Serum proteins in hypermobile Ehlers-Danlos syndrome compared with healthy controls

Hypermobile Ehlers-Danlos syndrome is a common heritable connective tissue disorder marked by joint hypermobility, chronic pain and other systemic symptoms. Unlike other Ehlers-Danlos types it has no known causative gene, and it is diagnosed on clinical criteria. Undepleted serum from patients and from healthy, age-matched controls was compared by label-free data-independent acquisition mass spectrometry.

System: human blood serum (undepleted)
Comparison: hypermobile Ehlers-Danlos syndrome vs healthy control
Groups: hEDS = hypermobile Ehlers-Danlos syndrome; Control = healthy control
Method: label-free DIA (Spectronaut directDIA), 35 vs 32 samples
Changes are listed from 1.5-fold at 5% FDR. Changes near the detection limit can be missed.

Of 408 proteins compared, 1 was higher and none lower in “hEDS” than in “Control”.

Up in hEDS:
Gene name	Fold change	q
PON1	1.7×	0.003

Serum paraoxonase 1 (PON1) stands out as higher in patients. PON1 is a liver-made esterase carried on HDL particles, and its serum level varies considerably between people, partly for genetic reasons, so individual controls overlap with the patient range.